Phtf1 Protein PHTF1, Mus musculus [Q9QZ09]

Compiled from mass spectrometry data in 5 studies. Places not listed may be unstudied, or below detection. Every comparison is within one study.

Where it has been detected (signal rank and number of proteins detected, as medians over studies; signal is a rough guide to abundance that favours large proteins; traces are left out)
  MIN6 cells [#3100 of 8300 (1 study)]
  round spermatids [#2800 of 5200 (1 study)]

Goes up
  primary CD4+ T cells from mice transduced with an empty vector; CD3/CD28 activation for 24 h vs non-stimulated, empty vector: quantified only in Control 24 h (n=4)
  sorted male germ cells from mouse testis; zygotene vs leptotene spermatocytes: 2.3× (n=3)

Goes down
  right ventricle of mice; Pkp2 conditional knockout vs control: 2.1× (n=5)
  sorted male germ cells from mouse testis; early diplotene vs late pachytene spermatocytes: 1.6× (n=3)